Danio rerio gatm, Glycine amidinotransferase, mitochondrial

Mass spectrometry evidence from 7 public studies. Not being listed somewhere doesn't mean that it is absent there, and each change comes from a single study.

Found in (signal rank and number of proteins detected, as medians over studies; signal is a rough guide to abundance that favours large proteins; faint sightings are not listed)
embryo — no. 390 of 4100 (2 studies, 310 to 460)
liver — no. 440 of 5200 (1 study)
larva — no. 690 of 3500 (2 studies, 340 to 1000)
gut — no. 270 of 480 (1 study)
larval trunk — no. 1300 of 5700 (1 study)